# NP_001231384.1 (proteasome subunit beta type-4), Sus scrofa

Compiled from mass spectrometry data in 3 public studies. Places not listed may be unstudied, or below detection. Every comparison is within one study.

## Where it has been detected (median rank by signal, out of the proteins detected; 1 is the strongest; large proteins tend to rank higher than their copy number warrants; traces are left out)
• muscle satellite cells	rank 620 of 2700 (1 study)
• heart	rank 720 of 1700 (1 study)
• skeletal muscle	rank 790 of 1800 (2 studies, 640 to 930)
• skeletal muscle (upper arm)	rank 850 of 1600 (1 study)
• skeletal muscle (thigh)	rank 890 of 1700 (1 study)